TEC1 (Ty transcription activator TEC1) in Saccharomyces cerevisiae

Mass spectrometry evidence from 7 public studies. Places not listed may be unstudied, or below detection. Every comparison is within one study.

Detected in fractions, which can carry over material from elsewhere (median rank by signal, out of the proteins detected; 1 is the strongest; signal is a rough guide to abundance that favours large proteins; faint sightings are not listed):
- cultured cells, chromatin; #1400 of 4600 (1 study)

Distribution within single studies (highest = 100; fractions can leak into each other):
- fractions of cultured cells: 78,000 g pellet 100, 1,000 g pellet 37

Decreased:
- Zeocin vs untreated, in wild-type cells, in chromatin fraction of alpha-factor G1-arrested Saccharomyces cerevisiae cells: 3.9x (n=3)

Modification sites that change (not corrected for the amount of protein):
- S278 phosphorylation (P18412): nitrogen starvation vs exponential growth, wild type, in Saccharomyces cerevisiae wild-type cells grown in synthetic dextrose complete medium: 1.7x lower (n=6)
- S391 phosphorylation (P18412): nitrogen starvation vs exponential growth, wild type, in Saccharomyces cerevisiae wild-type cells grown in synthetic dextrose complete medium: 3.2x lower (n=6)
- S399 phosphorylation (P18412): nitrogen starvation vs exponential growth, wild type, in Saccharomyces cerevisiae wild-type cells grown in synthetic dextrose complete medium: 1.9x lower (n=6)
- S86 phosphorylation (P18412): starvation vs exponential growth, in Saccharomyces cerevisiae BY4741 cells: 16x lower (n=2)
- T273 phosphorylation (P18412): rim15 deletion vs wild type, both treated with rapamycin for 1 h, in Saccharomyces cerevisiae cells grown in synthetic dextrose complete medium: 3.5x lower (n=3)
- T273 phosphorylation (P18412): rapamycin for 1 h vs untreated, in npr1 deletion cells, in Saccharomyces cerevisiae cells grown in synthetic dextrose complete medium: 1.5x lower (n=3)
- T273 phosphorylation (P18412): nitrogen starvation vs exponential growth, wild type, in Saccharomyces cerevisiae wild-type cells grown in synthetic dextrose complete medium: 1.7x lower (n=6)
- T297 phosphorylation (P18412): nitrogen starvation vs exponential growth, wild type, in Saccharomyces cerevisiae wild-type cells grown in synthetic dextrose complete medium: 2x lower (n=6)
- T401 phosphorylation (P18412): nitrogen starvation vs exponential growth, wild type, in Saccharomyces cerevisiae wild-type cells grown in synthetic dextrose complete medium: 2.1x lower (n=6)
- T476 phosphorylation (P18412): heat shock vs exponential growth, both untreated, in Saccharomyces cerevisiae cells grown in SD medium: 5.5x lower (n=3)